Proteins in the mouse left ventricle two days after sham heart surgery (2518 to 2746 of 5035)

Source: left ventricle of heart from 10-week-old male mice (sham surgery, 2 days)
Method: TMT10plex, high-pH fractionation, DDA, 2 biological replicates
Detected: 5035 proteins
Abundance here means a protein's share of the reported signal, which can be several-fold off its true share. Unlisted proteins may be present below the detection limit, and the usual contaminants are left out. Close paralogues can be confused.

Dnajc16 – DnaJ homolog subfamily C member 16 [Q80TN4]: 66 ppm
Mpc2 – Mitochondrial pyruvate carrier 2 [Q9D023]: 66 ppm
Micu1 – Calcium uptake protein 1, mitochondrial [Q8VCX5]: 66 ppm
Dab2ip – Disabled homolog 2-interacting protein [Q3UHC7]: 66 ppm
Wdr37 – WD repeat-containing protein 37 [Q8CBE3]: 66 ppm
Mrpl21 – Large ribosomal subunit protein bL21m [Q9D1N9]: 66 ppm
Cdc37l1 – Hsp90 co-chaperone Cdc37-like 1 [Q9CZP7]: 66 ppm
Slc39a7 – Zinc transporter SLC39A7 [Q31125]: 66 ppm
ENSMUSP00000001027.6 – aldehyde oxidase 1: 66 ppm
Atp2a2 – Sarcoplasmic/endoplasmic reticulum calcium ATPase 2 [O55143]: 66 ppm
Tmem186 – Transmembrane protein 186 [Q9CR76]: 66 ppm
Ssr4 – Translocon-associated protein subunit delta [Q62186]: 66 ppm
Surf4 – Surfeit locus protein 4 [Q64310]: 66 ppm
Copz1 – Coatomer subunit zeta-1 [P61924]: 66 ppm
Coa3 – Cytochrome c oxidase assembly factor 3 homolog, mitochondrial [Q9D2R6]: 65 ppm
ENSMUSP00000031238.6 – guanylate-binding protein 9: 65 ppm
Endog – Endonuclease G, mitochondrial [O08600]: 65 ppm
Tex264 – Testis-expressed protein 264 homolog [E9Q137]: 65 ppm
ENSMUSP00000120712.2 – tumor necrosis factor, alpha-induced protein: 65 ppm
Plxna1 – Plexin-A1 [P70206]: 65 ppm
Tmem38a – Trimeric intracellular cation channel type A [Q3TMP8]: 65 ppm
Arpc3 – Actin-related protein 2/3 complex subunit 3 [Q9JM76]: 65 ppm
Nedd8 – Ubiquitin-like protein NEDD8 [P29595]: 65 ppm
Ogn – Mimecan [Q62000]: 65 ppm
ENSMUSP00000059643.6 – kelch-like 31: 65 ppm
Ptbp1 – Polypyrimidine tract-binding protein 1 [P17225]: 65 ppm
Mtpap – Poly(A) RNA polymerase, mitochondrial [Q9D0D3]: 65 ppm
Dnajb5 – DnaJ homolog subfamily B member 5 [O89114]: 65 ppm
Bltp2 – Bridge-like lipid transfer protein family member 2 [Q5SYL3]: 65 ppm
Mkrn2 – E3 ubiquitin-protein ligase makorin-2 [Q9ERV1]: 65 ppm
Septin11 – Septin-11 [Q8C1B7]: 64 ppm
Gsn – Gelsolin [P13020]: 64 ppm
Tm9sf2 – Transmembrane 9 superfamily member 2 [P58021]: 64 ppm
Clcc1 – Chloride channel CLIC-like protein 1 [Q99LI2]: 64 ppm
ENSMUSP00000132838.1 – neural precursor cell expressed, developmental: 64 ppm
Tial1 – Nucleolysin TIAR [P70318]: 64 ppm
ENSMUSP00000025921.8 – MAP/microtubule affinity regulating kinase 2: 64 ppm
ENSMUSP00000030638.6 – tripartite motif-containing 63: 64 ppm
ENSMUSP00000042232.7 – heme binding protein 1: 64 ppm
Strip2 – Striatin-interacting proteins 2 [Q8C9H6]: 64 ppm
Triobp – TRIO and F-actin-binding protein [Q99KW3]: 64 ppm
Gclc – Glutamate--cysteine ligase catalytic subunit [P97494]: 64 ppm
Usp25 – Ubiquitin carboxyl-terminal hydrolase 25 [P57080]: 64 ppm
Pus1 – Pseudouridylate synthase 1 homolog [Q9WU56]: 64 ppm
Styxl2 – Serine/threonine/tyrosine-interacting-like protein 2 [Q148W8]: 64 ppm
Prorsd1 – Prolyl-tRNA synthetase associated domain-containing protein 1 [Q9D820]: 64 ppm
Kif16b – Kinesin-like protein KIF16B [B1AVY7]: 64 ppm
Wdr48 – WD repeat-containing protein 48 [Q8BH57]: 63 ppm
Snx9 – Sorting nexin-9 [Q91VH2]: 63 ppm
ENSMUSP00000116090.1 – mitochondrial ribosomal protein L48: 63 ppm
Corin – Atrial natriuretic peptide-converting enzyme [Q9Z319]: 63 ppm
Camsap1 – Calmodulin-regulated spectrin-associated protein 1 [A2AHC3]: 63 ppm
Mios – GATOR2 complex protein MIOS [Q8VE19]: 63 ppm
Mob4 – MOB-like protein phocein [Q6PEB6]: 63 ppm
Magt1 – Dolichyl-diphosphooligosaccharide--protein glycosyltransferase subunit MAGT1 [Q9CQY5]: 63 ppm
Itpr1 – Inositol 1,4,5-trisphosphate-gated calcium channel ITPR1 [P11881]: 63 ppm
Nkiras2 – NF-kappa-B inhibitor-interacting Ras-like protein 2 [Q9CR56]: 63 ppm
Mrps28 – Small ribosomal subunit protein bS1m [Q9CY16]: 63 ppm
Mocs1 – Molybdenum cofactor biosynthesis protein 1 [Q5RKZ7]: 63 ppm
Pars2 – Probable proline--tRNA ligase, mitochondrial [Q8CFI5]: 63 ppm
Psip1 – PC4 and SFRS1-interacting protein [Q99JF8]: 63 ppm
Tbc1d23 – TBC1 domain family member 23 [Q8K0F1]: 63 ppm
Cnn3 – Calponin-3 [Q9DAW9]: 63 ppm
Gcat – 2-amino-3-ketobutyrate coenzyme A ligase, mitochondrial [O88986]: 63 ppm
Osbpl8 – Oxysterol-binding protein-related protein 8 [B9EJ86]: 63 ppm
Abca9 – ATP-binding cassette sub-family A member 9 [Q8K449]: 63 ppm
Armc10 – Armadillo repeat-containing protein 10 [Q9D0L7]: 63 ppm
Ppp2r5c – Serine/threonine-protein phosphatase 2A 56 kDa regulatory subunit gamma isoform [Q60996]: 63 ppm
Skic8 – Superkiller complex protein 8 [Q9ERF3]: 63 ppm
Tm9sf4 – Transmembrane 9 superfamily member 4 [Q8BH24]: 63 ppm
Serpina1e – Alpha-1-antitrypsin 1-5 [Q00898]: 63 ppm
Uqcc3 – Ubiquinol-cytochrome-c reductase complex assembly factor 3 [Q8K2T4]: 63 ppm
Vps18 – Vacuolar protein sorting-associated protein 18 homolog [Q8R307]: 63 ppm
Pam16 – Mitochondrial import inner membrane translocase subunit TIM16 [Q9CQV1]: 63 ppm
Osbpl9 – Oxysterol-binding protein-related protein 9 [A2A8Z1]: 63 ppm
Irgq – Immunity-related GTPase family Q protein [Q8VIM9]: 63 ppm
Mrpl58 – Large ribosomal subunit protein mL62 [Q8R035]: 62 ppm
Cox14 – Cytochrome c oxidase assembly protein COX14 [Q8BH51]: 62 ppm
Ilkap – Integrin-linked kinase-associated serine/threonine phosphatase 2C [Q8R0F6]: 62 ppm
Popdc2 – Popeye domain-containing protein 2 [Q9ES82]: 62 ppm
Gpat3 – Glycerol-3-phosphate acyltransferase 3 [Q8C0N2]: 62 ppm
Gpt2 – Alanine aminotransferase 2 [Q8BGT5]: 62 ppm
Sfr1 – Swi5-dependent recombination DNA repair protein 1 homolog [Q8BP27]: 62 ppm
Prpf31 – U4/U6 small nuclear ribonucleoprotein Prp31 [Q8CCF0]: 62 ppm
Itgb3 – Integrin beta-3 [O54890]: 62 ppm
ENSMUSP00000032336.4 – phospholipase B domain containing 1: 62 ppm
Hdhd2 – Haloacid dehalogenase-like hydrolase domain-containing protein 2 [Q3UGR5]: 62 ppm
Them4 – Acyl-coenzyme A thioesterase THEM4 [Q3UUI3]: 62 ppm
Dguok – Deoxyguanosine kinase, mitochondrial [Q9QX60]: 62 ppm
Arl8a – ADP-ribosylation factor-like protein 8A [Q8VEH3]: 62 ppm
Tbc1d24 – TBC1 domain family member 24 [Q3UUG6]: 62 ppm
Vps25 – Vacuolar protein-sorting-associated protein 25 [Q9CQ80]: 62 ppm
Inpp4b – Type II inositol 3,4-bisphosphate 4-phosphatase [Q6P1Y8]: 62 ppm
Myadm – Myeloid-associated differentiation marker [O35682]: 62 ppm
Jam2 – Junctional adhesion molecule B [Q9JI59]: 61 ppm
Mrpl10 – Large ribosomal subunit protein uL10m [Q3TBW2]: 61 ppm
Cd300lg – CMRF35-like molecule 9 [Q1ERP8]: 61 ppm
Fam114a2 – Protein FAM114A2 [Q8VE88]: 61 ppm
Glrx5 – Glutaredoxin-related protein 5, mitochondrial [Q80Y14]: 61 ppm
Supt5h – Transcription elongation factor SPT5 [O55201]: 61 ppm
Rap1gap2 – Rap1 GTPase-activating protein 2 [Q5SVL6]: 61 ppm
Syne2 – Nesprin-2 [Q6ZWQ0]: 61 ppm
Nudt7 – Peroxisomal coenzyme A diphosphatase NUDT7 [Q99P30]: 61 ppm
Rit1 – GTP-binding protein Rit1 [P70426]: 61 ppm
Gipc1 – PDZ domain-containing protein GIPC1 [Q9Z0G0]: 61 ppm
Gopc – Golgi-associated PDZ and coiled-coil motif-containing protein [Q8BH60]: 61 ppm
ENSMUSP00000068559.6 – X-ray repair complementing defective repair in: 61 ppm
Gpx7 – Glutathione peroxidase 7 [Q99LJ6]: 61 ppm
ENSMUSP00000057462.6 – vesicle transport through interaction with t-: 61 ppm
Ppox – Protoporphyrinogen oxidase [P51175]: 61 ppm
ENSMUSP00000106480.1 – lysophosphatidylglycerol acyltransferase 1: 61 ppm
ENSMUSP00000140201.1 – solute carrier family 35, member A4: 61 ppm
Creld1 – Protein disulfide isomerase Creld1 [Q91XD7]: 61 ppm
Ifitm2 – Interferon-induced transmembrane protein 2 [Q99J93]: 61 ppm
Nap1l1 – Nucleosome assembly protein 1-like 1 [P28656]: 61 ppm
Mrps16 – Small ribosomal subunit protein bS16m [Q9CPX7]: 60 ppm
ENSMUSP00000025204.5 – prefoldin 1: 60 ppm
Trio – Triple functional domain protein [Q0KL02]: 60 ppm
Atp6v1d – V-type proton ATPase subunit D [P57746]: 60 ppm
C8g – Complement component C8 gamma chain [Q8VCG4]: 60 ppm
Mecp2 – Methyl-CpG-binding protein 2 [Q9Z2D6]: 60 ppm
Focad – Focadhesin [A2AKG8]: 60 ppm
Cyth1 – Cytohesin-1 [Q9QX11]: 60 ppm
ENSMUSP00000138312.1 – protein tyrosine phosphatase, receptor type,: 60 ppm
Exog – Nuclease EXOG, mitochondrial [Q8C163]: 60 ppm
Cr1l – Complement component receptor 1-like protein [Q64735]: 60 ppm
Snrpa – U1 small nuclear ribonucleoprotein A [Q62189]: 60 ppm
Ppp1cc – Serine/threonine-protein phosphatase PP1-gamma catalytic subunit [P63087]: 60 ppm
Manf – Mesencephalic astrocyte-derived neurotrophic factor [Q9CXI5]: 60 ppm
Fmo5 – Flavin-containing monooxygenase 5 [P97872]: 59 ppm
Ankrd17 – Ankyrin repeat domain-containing protein 17 [Q99NH0]: 59 ppm
Rps27a – Ubiquitin-ribosomal protein eS31 fusion protein [P62983]: 59 ppm
Nit1 – Deaminated glutathione amidase [Q8VDK1]: 59 ppm
Hsdl1 – Inactive hydroxysteroid dehydrogenase-like protein 1 [Q8BTX9]: 59 ppm
Gfod1 – Glucose-fructose oxidoreductase domain-containing protein 1 [Q3UHD2]: 59 ppm
Akt2 – RAC-beta serine/threonine-protein kinase [Q60823]: 59 ppm
ENSMUSP00000116110.1 – ADP-ribosyltransferase 3: 59 ppm
Pelo – Protein pelota homolog [Q80X73]: 59 ppm
Skic2 – Superkiller complex protein 2 [Q6NZR5]: 59 ppm
Galnt2 – Polypeptide N-acetylgalactosaminyltransferase 2 [Q6PB93]: 59 ppm
Ctsl – Procathepsin L [P06797]: 59 ppm
Riox2 – Ribosomal oxygenase 2 [Q8CD15]: 59 ppm
Trappc12 – Trafficking protein particle complex subunit 12 [Q8K2L8]: 59 ppm
Ppp2ca – Serine/threonine-protein phosphatase 2A catalytic subunit alpha isoform [P63330]: 59 ppm
Sltm – SAFB-like transcription modulator [Q8CH25]: 59 ppm
Pex14 – Peroxisomal membrane protein PEX14 [Q9R0A0]: 59 ppm
ENSMUSP00000034351.6 – Ras-related associated with diabetes: 59 ppm
Csnk2b – Casein kinase II subunit beta [P67871]: 58 ppm
ENSMUSP00000027532.6 – selenocysteine lyase: 58 ppm
Skic3 – Superkiller complex protein 3 [F8VPK0]: 58 ppm
Cpn2 – Carboxypeptidase N subunit 2 [Q9DBB9]: 58 ppm
ENSMUSP00000079689.5 – disabled 2, mitogen-responsive phosphoprotein: 58 ppm
Arrb1 – Beta-arrestin-1 [Q8BWG8]: 58 ppm
Ifit3 – Interferon-induced protein with tetratricopeptide repeats 3 [Q64345]: 58 ppm
Fnta – Protein farnesyltransferase/geranylgeranyltransferase type-1 subunit alpha [Q61239]: 58 ppm
Cd38 – ADP-ribosyl cyclase/cyclic ADP-ribose hydrolase 1 [P56528]: 58 ppm
ENSMUSP00000114151.1 – RIKEN cDNA 2310061I04 gene: 58 ppm
Plbd2 – Putative phospholipase B-like 2 [Q3TCN2]: 58 ppm
Tmem30a – Cell cycle control protein 50A [Q8VEK0]: 58 ppm
Far1 – Fatty acyl-CoA reductase 1 [Q922J9]: 58 ppm
Dnaaf5 – Dynein axonemal assembly factor 5 [B9EJR8]: 58 ppm
Oma1 – Metalloendopeptidase OMA1, mitochondrial [Q9D8H7]: 58 ppm
ENSMUSP00000059501.9 – vesicle-associated membrane protein 8: 58 ppm
Vasp – Vasodilator-stimulated phosphoprotein [P70460]: 58 ppm
Jph1 – Junctophilin-1 [Q9ET80]: 58 ppm
Atg16l1 – Autophagy-related protein 16-1 [Q8C0J2]: 58 ppm
Agpat2 – 1-acyl-sn-glycerol-3-phosphate acyltransferase beta [Q8K3K7]: 58 ppm
Hnmt – Histamine N-methyltransferase [Q91VF2]: 58 ppm
Osbpl1a – Oxysterol-binding protein-related protein 1 [Q91XL9]: 58 ppm
Gatad2b – Transcriptional repressor p66-beta [Q8VHR5]: 58 ppm
Stau2 – Double-stranded RNA-binding protein Staufen homolog 2 [Q8CJ67]: 57 ppm
Mon2 – Protein MON2 homolog [Q80TL7]: 57 ppm
Tmem70 – Transmembrane protein 70, mitochondrial [Q921N7]: 57 ppm
Mrpl53 – Large ribosomal subunit protein mL53 [Q9D1H8]: 57 ppm
Gfpt1 – Glutamine--fructose-6-phosphate aminotransferase [isomerizing] 1 [P47856]: 57 ppm
Nudt13 – NAD(P)H pyrophosphatase NUDT13, mitochondrial [Q8JZU0]: 57 ppm
Abcd1 – ATP-binding cassette sub-family D member 1 [P48410]: 57 ppm
Smarce1 – SWI/SNF-related matrix-associated actin-dependent regulator of chromatin subfamily E member 1 [O54941]: 57 ppm
Bpnt2 – Golgi-resident adenosine 3',5'-bisphosphate 3'-phosphatase [Q80V26]: 57 ppm
Hdac6 – Protein deacetylase HDAC6 [Q9Z2V5]: 57 ppm
Tmem177 – Transmembrane protein 177 [Q8BPE4]: 57 ppm
Scrn2 – Secernin-2 [Q8VCA8]: 57 ppm
Smim20 – Small integral membrane protein 20 [D3Z7Q2]: 57 ppm
Lsm14a – Protein LSM14 homolog A [Q8K2F8]: 57 ppm
Top2b – DNA topoisomerase 2-beta [Q64511]: 57 ppm
Celf1 – CUGBP Elav-like family member 1 [P28659]: 57 ppm
Cyp27a1 – Sterol 26-hydroxylase, mitochondrial [Q9DBG1]: 57 ppm
ENSMUSP00000023083.7 – cytochrome P450, family 2, subfamily d, polyp: 57 ppm
Plxnb1 – Plexin-B1 [Q8CJH3]: 57 ppm
Il16 – Pro-interleukin-16 [O54824]: 57 ppm
Rraga – Ras-related GTP-binding protein A [Q80X95]: 57 ppm
Ngly1 – Peptide-N(4)-(N-acetyl-beta-glucosaminyl)asparagine amidase [Q9JI78]: 57 ppm
Copz2 – Coatomer subunit zeta-2 [Q9JHH9]: 57 ppm
Dok7 – Protein Dok-7 [Q18PE0]: 57 ppm
ENSMUSP00000041975.6 – interferon gamma inducible protein 47: 57 ppm
Pgrmc1 – Membrane-associated progesterone receptor component 1 [O55022]: 57 ppm
Rab3gap1 – Rab3 GTPase-activating protein catalytic subunit [Q80UJ7]: 56 ppm
Rbbp7 – Histone-binding protein RBBP7 [Q60973]: 56 ppm
Syt1 – Synaptotagmin-1 [P46096]: 56 ppm
Plpp3 – Phospholipid phosphatase 3 [Q99JY8]: 56 ppm
Mpp1 – 55 kDa erythrocyte membrane protein [P70290]: 56 ppm
Retsat – All-trans-retinol 13,14-reductase [Q64FW2]: 56 ppm
ENSMUSP00000005218.8 – CD44 antigen: 56 ppm
Tbc1d15 – TBC1 domain family member 15 [Q9CXF4]: 56 ppm
F9 – Coagulation factor IX [P16294]: 56 ppm
Nup214 – Nuclear pore complex protein Nup214 [Q80U93]: 56 ppm
Ppp3ca – Protein phosphatase 3 catalytic subunit alpha [P63328]: 56 ppm
Maged1 – Melanoma-associated antigen D1 [Q9QYH6]: 56 ppm
ENSMUSP00000020864.8 – phosphatidylcholine transfer protein: 56 ppm
ENSMUSP00000027287.4 – inositol polyphosphate-4-phosphatase, type I: 56 ppm
D17h6s53e – Uncharacterized protein C6orf47 homolog [Q9Z1R4]: 56 ppm
ENSMUSP00000006851.8 – glutamine-rich 1: 56 ppm
Ambp – Protein AMBP [Q07456]: 56 ppm
Isg15 – Ubiquitin-like protein ISG15 [Q64339]: 56 ppm
Git1 – ARF GTPase-activating protein GIT1 [Q68FF6]: 56 ppm
Mogs – Mannosyl-oligosaccharide glucosidase [Q80UM7]: 56 ppm
Gadd45gip1 – Large ribosomal subunit protein mL64 [Q9CR59]: 56 ppm
ENSMUSP00000036093.7 – importin 9: 56 ppm
Ppp2r5b – Serine/threonine-protein phosphatase 2A 56 kDa regulatory subunit beta isoform [Q6PD28]: 56 ppm
Sardh – Sarcosine dehydrogenase, mitochondrial [Q99LB7]: 56 ppm
Jam3 – Junctional adhesion molecule C [Q9D8B7]: 56 ppm
Rbbp4 – Histone-binding protein RBBP4 [Q60972]: 55 ppm
Gfus – GDP-L-fucose synthase [P23591]: 55 ppm
Hras – GTPase HRas [Q61411]: 55 ppm
Ppp1r2 – Protein phosphatase inhibitor 2 [Q9DCL8]: 55 ppm
Thtpa – Thiamine-triphosphatase [Q8JZL3]: 55 ppm
Fetub – Fetuin-B [Q9QXC1]: 55 ppm
Slc25a19 – Mitochondrial thiamine pyrophosphate carrier [Q9DAM5]: 55 ppm
Cst3 – Cystatin-C [P21460]: 55 ppm